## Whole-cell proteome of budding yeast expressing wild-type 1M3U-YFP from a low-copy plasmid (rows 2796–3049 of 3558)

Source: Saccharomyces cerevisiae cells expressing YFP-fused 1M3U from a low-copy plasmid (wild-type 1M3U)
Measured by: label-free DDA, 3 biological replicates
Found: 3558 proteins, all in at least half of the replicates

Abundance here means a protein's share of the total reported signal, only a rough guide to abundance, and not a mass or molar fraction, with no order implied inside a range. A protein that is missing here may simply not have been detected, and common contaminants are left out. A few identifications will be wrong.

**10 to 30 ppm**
AIF1, Apoptosis-inducing factor 1 [P52923]
AIM14, Probable metalloreductase AIM14 [P53109]
AIM18, Altered inheritance of mitochondria protein 18, mitochondrial [P38884]
ALF1, Tubulin-specific chaperone B [P53904]
ALY2, Arrestin-related trafficking adapter 3 [P47029]
APA2, Diadenosine 5',5'''-P1,P4-tetraphosphate phosphorylase 2 [P22108]
APM2, Adaptin medium chain homolog APM2 [P38700]
APM4, AP-2 complex subunit mu [Q99186]
APS1, AP-1 complex subunit sigma-1 [P35181]
ARG3, Ornithine carbamoyltransferase [P05150]
ARG82, Inositol polyphosphate multikinase [P07250]
ATG21, Autophagy-related protein 21 [Q02887]
ATG26, Sterol 3-beta-glucosyltransferase [Q06321]
ATG4, Cysteine protease ATG4 [P53867]
ATP15, ATP synthase subunit epsilon, mitochondrial [P21306]
BCH2, Protein BCH2 [P36122]
BER1, SRR1-like protein BER1 [Q06688]
BIG1, Protein BIG1 [P38813]
BIO4, Dethiobiotin synthetase [P53630]
BMT6, 25S rRNA (uridine(2843)-N(3))-methyltransferase [Q12291]
BOL1, BolA-like protein 1 [Q3E793]
BRE2, COMPASS component BRE2 [P43132]
BTS1, Geranylgeranyl pyrophosphate synthase BTS1 [Q12051]
BUD7, Bud site selection protein 7 [Q08754]
CAT5, 5-demethoxyubiquinone hydroxylase, mitochondrial [P41735]
CBP2, Cytochrome B pre-mRNA-processing protein 2 [P03874]
CEM1, 3-oxoacyl-[acyl-carrier-protein] synthase homolog [P39525]
CFD1, Cytosolic Fe-S cluster assembly factor CFD1 [P40558]
CHS2, Chitin synthase 2 [P14180]
CMR1, DNA damage-binding protein CMR1 [Q12510]
COQ4, Ubiquinone biosynthesis protein COQ4, mitochondrial [O13525]
COX11, Cytochrome c oxidase assembly protein COX11, mitochondrial [P19516]
COX12, Cytochrome c oxidase subunit 12, mitochondrial [Q01519]
COX15, Heme A synthase COX15 [P40086]
COX20, Cytochrome c oxidase assembly protein COX20, mitochondrial [Q04935]
CPR2, Peptidyl-prolyl cis-trans isomerase B [P23285]
CPR4, Peptidyl-prolyl cis-trans isomerase CPR4 [P25334]
CRM2, Homeostatic regulator of DAG [Q12275]
CSE2, Mediator of RNA polymerase II transcription subunit 9 [P33308]
CSM1, Monopolin complex subunit CSM1 [P25651]
CTF18, Chromosome transmission fidelity protein 18 [P49956]
CTK1, CTD kinase subunit alpha [Q03957]
CTO1, Cold tolerance protein 1 [P25616]
CTR1, Copper transport protein CTR1 [P49573]
CWC15, Pre-mRNA-splicing factor CWC15 [Q03772]
CWC21, Pre-mRNA-splicing factor CWC21 [Q03375]
CYC1, Cytochrome c isoform 1 [P00044]
CYC3, Holocytochrome-c synthase [P06182]
DAD2, DASH complex subunit DAD2 [P36162]
DBP1, ATP-dependent RNA helicase DBP1 [P24784]
DMA1, E3 ubiquitin-protein ligase DMA1 [P38823]
DMA2, E3 ubiquitin-protein ligase DMA2 [P53924]
DML1, Protein DML1 [Q03652]
DPB3, DNA polymerase epsilon subunit C [P27344]
DUF1, DUB-associated factor 1 [Q99247]
DUG3, Probable glutamine amidotransferase DUG3 [P53871]
EAF5, Chromatin modification-related protein EAF5 [P39995]
ECM21, Protein ECM21 [P38167]
EFM2, Protein-lysine N-methyltransferase EFM2 [P38347]
EGH1, Ergosteryl-beta-glucosidase [P40566]
ELC1, Elongin-C [Q03071]
EMC10, Endoplasmic reticulum membrane protein complex subunit 10 [Q12025]
EMP46, Protein EMP46 [Q12396]
EPL1, Enhancer of polycomb-like protein 1 [P43572]
ERG28, Ergosterol biosynthetic protein 28 [P40030]
FMP16, Protein FMP16, mitochondrial [Q12497]
FMP32, Protein FMP32, mitochondrial [P43557]
FPK1, Flippase kinase 1 [P53739]
FYV4, Small ribosomal subunit protein mS41 [P38783]
GFD1, mRNA transport factor GFD1 [Q04839]
GIS1, Transcriptional activator/repressor GIS1 [Q03833]
GPN3, GPN-loop GTPase 3 [Q06543]
GRX6, Monothiol glutaredoxin-6 [Q12438]
GRX8, Glutaredoxin-8 [Q05926]
GTR1, GTP-binding protein GTR1 [Q00582]
GYP1, GTPase-activating protein GYP1 [Q08484]
HAA1, Transcriptional activator HAA1 [Q12753]
HEF3, Elongation factor 3B [P53978]
HNT2, Bis(5'-adenosyl)-triphosphatase [P49775]
HOS4, Protein HOS4 [P40480]
HRT1, RING-box protein HRT1 [Q08273]
HSH49, Protein HSH49 [Q99181]
IBD2, Protein IBD2 [P53892]
IES6, Chromatin-remodeling complex subunit IES6 [P32617]
IMP2', Sugar utilization regulatory protein IMP2 [P32351]
INM2, Inositol monophosphatase 2 [Q05533]
IRC22, Increased recombination centers protein 22 [P40006]
IRC25, Proteasome chaperone 3 [Q07951]
IRC5, Uncharacterized ATP-dependent helicase IRC5 [P43610]
JAC1, J-type co-chaperone JAC1, mitochondrial [P53193]
KEI1, Inositol phosphorylceramide synthase regulatory subunit KEI1 [Q06346]
KIP3, Kinesin-like protein KIP3 [P53086]
KXD1, Biogenesis of lysosome-related organelles complex 1 subunit KXD1 [P53158]
LAM5, Membrane-anchored lipid-binding protein LAM5 [P43560]
LCB5, Sphingoid long chain base kinase 5 [Q06147]
LCL2, Long chronological lifespan protein 2 [Q08045]
LDO45, Lipid droplet organization protein LDO45 [P40218]
LGE1, Transcriptional regulatory protein LGE1 [Q02796]
LIP1, Ceramide synthase subunit LIP1 [Q03579]
LNP1, Endoplasmic reticulum junction formation protein lunapark [P38878]
LOT6, NAD(P)H-dependent FMN reductase LOT6 [Q07923]
LSO2, Protein LSO2 [Q3E772]
LST8, Target of rapamycin complex subunit LST8 [P41318]
MAG1, DNA-3-methyladenine glycosylase [P22134]
MAK11, Protein MAK11 [P20484]
MBA1, Inner membrane mitoribosome receptor MBA1, mitochondrial [P38300]
MBP1, Transcription factor MBP1 [P39678]
MCM16, Inner kinetochore subunit MCM16 [Q12262]
MDE1, Methylthioribulose-1-phosphate dehydratase [P47095]
MDL1, ATP-dependent permease MDL1, mitochondrial [P33310]
MDS3, Negative regulator of sporulation MDS3 [P53094]
MED6, Mediator of RNA polymerase II transcription subunit 6 [P38782]
MED7, Mediator of RNA polymerase II transcription subunit 7 [Q08278]
MEH1, Protein MEH1 [Q02205]
MET14, Adenylyl-sulfate kinase [Q02196]
MHT1, Homocysteine S-methyltransferase 1 [Q12525]
MIC12, MICOS complex subunit MIC12 [P38341]
MIL1, Probable lipase MIL1 [P43564]
MIT1, Transcriptional regulator MIT1 [P40002]
MKS1, Negative regulator of RAS-cAMP pathway [P34072]
MMT2, Mitochondrial metal transporter 2 [Q08970]
MPT5, Suppressor protein MPT5 [P39016]
MRPL44, Large ribosomal subunit protein mL53 [P19956]
MRPS16, Small ribosomal subunit protein bS16m [Q02608]
MRS1, Mitochondrial RNA-splicing protein MRS1 [P07266]
MSB1, Morphogenesis-related protein MSB1 [P21339]
MSY1, Tyrosine--tRNA ligase, mitochondrial [P48527]
MTF1, Mitochondrial transcription factor 1 [P14908]
MUD2, Splicing factor MUD2 [P36084]
MZM1, Mitochondrial zinc maintenance protein 1, mitochondrial [Q03429]
NAT2, Putative N-terminal acetyltransferase 2 [P37293]
NCR1, NPC intracellular sterol transporter 1-related protein 1 [Q12200]
NDC1, Nucleoporin NDC1 [P32500]
NKP1, Inner kinetochore subunit NKP1 [Q12493]
NMA2, Nicotinamide/nicotinic acid mononucleotide adenylyltransferase 2 [P53204]
NNF1, Kinetochore-associated protein NNF1 [P47149]
NOP19, Nucleolar protein 19 [P53317]
NPC2, Phosphatidylglycerol/phosphatidylinositol transfer protein [Q12408]
NSE3, Non-structural maintenance of chromosome element 3 [Q05541]
NSG1, Protein NSG1 [P38837]
NTC20, Pre-mRNA-splicing factor NTC20 [P38302]
NUP42, Nucleoporin NUP42 [P49686]
NVJ1, Nucleus-vacuole junction protein 1 [P38881]
ORC3, Origin recognition complex subunit 3 [P54790]
PAI3, Protease A inhibitor 3 [P01094]
PCL6, PHO85 cyclin-6 [P40038]
PDC6, Pyruvate decarboxylase isozyme 3 [P26263]
PEF1, Peflin [P53238]
PET54, Protein PET54 [P10834]
PEX13, Peroxisomal membrane protein PEX13 [P80667]
PFF1, Vacuolar membrane protease [P38244]
PGC1, Phosphatidylglycerol phospholipase C [Q08959]
PHO23, Transcriptional regulatory protein PHO23 [P50947]
PHR1, Deoxyribodipyrimidine photo-lyase, mitochondrial [P05066]
PIS1, CDP-diacylglycerol--inositol 3-phosphatidyltransferase [P06197]
PMC1, Calcium-transporting ATPase 2 [P38929]
POP6, Ribonucleases P/MRP protein subunit POP6 [P53218]
PPN2, Zinc-dependent endopolyphosphatase [P40152]
PPZ2, Serine/threonine-protein phosphatase PP-Z2 [P33329]
PRP11, Pre-mRNA-splicing factor PRP11 [Q07350]
PRP18, Pre-mRNA-splicing factor 18 [P33411]
PRP31, Pre-mRNA-processing factor 31 [P49704]
PRP39, Pre-mRNA-processing factor 39 [P39682]
PSF1, DNA replication complex GINS protein PSF1 [Q12488]
PSR1, Phosphatase PSR1 [Q07800]
PST1, Cell wall mannoprotein PST1 [Q12355]
PSY2, Serine/threonine-protein phosphatase 4 regulatory subunit 3 [P40164]
PUF2, mRNA-binding protein PUF2 [Q12221]
PXP2, Peroxisomal protein 2 [P47148]
RAD4, DNA repair protein RAD4 [P14736]
RCO1, Transcriptional regulatory protein RCO1 [Q04779]
REF2, RNA end formation protein 2 [P42073]
RGP1, Guanine nucleotide exchange factor subunit RGP1 [P16664]
RIB2, Bifunctional protein RIB2 [Q12362]
RIC1, Guanine nucleotide exchange factor subunit RIC1 [P40395]
RPA14, DNA-directed RNA polymerase I subunit RPA14 [P50106]
RPC10, DNA-directed RNA polymerases I, II, and III subunit RPABC4 [P40422]
RPL40A, Ubiquitin-ribosomal protein eL40A fusion protein [P0CH08]
RPL9A, Large ribosomal subunit protein uL6A [P05738]
RPN14, 26S proteasome regulatory subunit RPN14 [P53196]
RRP36, rRNA biogenesis protein RRP36 [Q12481]
RSC1, Chromatin structure-remodeling complex subunit RSC1 [P53236]
RTG3, Retrograde regulation protein 3 [P38165]
RUB1, NEDD8-like protein RUB1 [Q03919]
RXT3, Transcriptional regulatory protein RXT3 [Q07458]
SAG1, Alpha-agglutinin [P20840]
SED4, Putative guanine nucleotide-exchange factor SED4 [P25365]
SGF29, SAGA complex subunit SGF29 [P25554]
SIP1, SNF1 protein kinase subunit beta-1 [P32578]
SIP3, Membrane-anchored lipid-binding protein SIP3 [P38717]
SIR3, Regulatory protein SIR3 [P06701]
SKN7, Transcription factor SKN7 [P38889]
SMK1, Sporulation-specific mitogen-activated protein kinase SMK1 [P41808]
SNF12, Transcription regulatory protein SNF12 [P53628]
SNF5, SWI/SNF chromatin-remodeling complex subunit SNF5 [P18480]
SNN1, Biogenesis of lysosome-related organelles complex 1 subunit SNN1 [P48232]
SNU23, 23 kDa U4/U6.U5 small nuclear ribonucleoprotein component [Q12368]
SNU71, U1 small nuclear ribonucleoprotein component SNU71 [P53207]
SOK2, Protein SOK2 [P53438]
SPC24, Kinetochore protein SPC24 [Q04477]
SPL2, Putative cyclin-dependent kinase inhibitor SPL2 [P38839]
SPP41, Protein SPP41 [P38904]
SPT2, Protein SPT2 [P06843]
SSU72, RNA polymerase II subunit A C-terminal domain phosphatase SSU72 [P53538]
STE11, Serine/threonine-protein kinase STE11 [P23561]
SWC5, SWR1-complex protein 5 [P38326]
SYN8, Syntaxin-8 [P31377]
TAF8, Transcription initiation factor TFIID subunit 8 [Q03750]
TAH1, TPR repeat-containing protein associated with Hsp90 [P25638]
TAP42, Type 2A phosphatase-associated protein 42 [Q04372]
TAT1, Valine/tyrosine/tryptophan amino-acid permease 1 [P38085]
TCA17, TRAPP-associated protein TCA17 [P32613]
TDA2, Topoisomerase I damage affected protein 2 [P40045]
TED1, Protein TED1 [P40533]
THG1, tRNA(His) guanylyltransferase [P53215]
THP3, Protein THP3 [Q12049]
TIP41, Type 2A phosphatase activator TIP41 [Q12199]
TPK3, cAMP-dependent protein kinase type 3 [P05986]
TPO3, Polyamine transporter 3 [Q06451]
TY2B-LR1, Transposon Ty2-LR1 Gag-Pol polyprotein [P0C2J3]
UME6, Transcriptional regulatory protein UME6 [P39001]
USB1, U6 snRNA phosphodiesterase 1 [Q12208]
VIR1, Protein virilizer [P53185]
VPS30, Vacuolar protein sorting-associated protein 30 [Q02948]
VPS33, Vacuolar protein sorting-associated protein 33 [P20795]
YAE1, Protein YAE1 [P47118]
YBR096W, Probable thioesterase YBR096W [P38256]
YBR287W, Uncharacterized transporter YBR287W [P38355]
YCL012C, UPF0357 protein YCL012C [Q8J0M4]
YDL085C-A, SERF-like protein YDL085C-A [Q3E7B7]
YDR109C, D-ribulokinase YDR109C [Q04585]
YDR476C, Uncharacterized protein YDR476C [Q03362]
YEH1, Sterol esterase 1 [Q07804]
YEL043W, Uncharacterized protein YEL043W [P32618]
YER079W, Uncharacterized protein YER079W [P40052]
YGL108C, Uncharacterized protein YGL108C [P53139]
YGR021W, Probable transcriptional regulatory protein HAH1 [P53212]
YGR126W, Uncharacterized protein YGR126W [P53274]
YGR127W, Uncharacterized protein YGR127W [P53275]
YGR237C, Uncharacterized protein YGR237C [P50089]
YGR283C, Putative methyltransferase YGR283C [P53336]
YHR097C, Uncharacterized protein YHR097C [P38809]
YHR122W, MIP18 family protein YHR122W [P38829]
YIP5, Protein YIP5 [P53108]
YJL016W, Uncharacterized protein YJL016W [P47072]
YKL023W, Uncharacterized protein YKL023W [P36103]
YKR015C, Uncharacterized protein YKR015C [P36111]
YLF2, Obg-like ATPase homolog [P38746]
YNL165W, Uncharacterized protein YNL165W [P53891]
YOR289W, Uncharacterized protein YOR289W [Q12012]
YVC1, Calcium channel YVC1 [Q12324]
ZDS1, Protein ZDS1 [P50111]
ZDS2, Protein ZDS2 [P54786]
ZRT3, Zinc-regulated transporter 3 [P34240]